== Felis catus Dehydrogenase/reductase 4 (LOC101098145) ==

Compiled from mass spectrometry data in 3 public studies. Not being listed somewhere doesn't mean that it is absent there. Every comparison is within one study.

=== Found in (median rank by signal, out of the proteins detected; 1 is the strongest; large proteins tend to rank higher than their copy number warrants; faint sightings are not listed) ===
• renal cortex [rank 340 of 2600 (1 study)]
• oocytes [rank 400 of 3200 (1 study)]
• renal medulla [rank 530 of 2400 (1 study)]
• skeletal muscle [rank 1100 of 2100 (1 study)]